**Rmet_4840 (Putative ABC transporter, periplasmic binding component involved in Fe3+ transport) in Cupriavidus metallidurans**

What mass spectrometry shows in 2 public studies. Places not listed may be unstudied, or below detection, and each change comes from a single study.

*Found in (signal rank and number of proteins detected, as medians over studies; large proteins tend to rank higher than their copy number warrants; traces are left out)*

  cultured cells  rank 760 of 1900 (2 studies, 440 to 1100)

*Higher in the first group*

  copper (5 days) vs untreated [Cupriavidus metallidurans CH34 cells in mineral water]: 2.9x (n=3)
  copper ions (4 days) vs untreated [Cupriavidus metallidurans CH34 cells in mineral water]: 17x (n=3)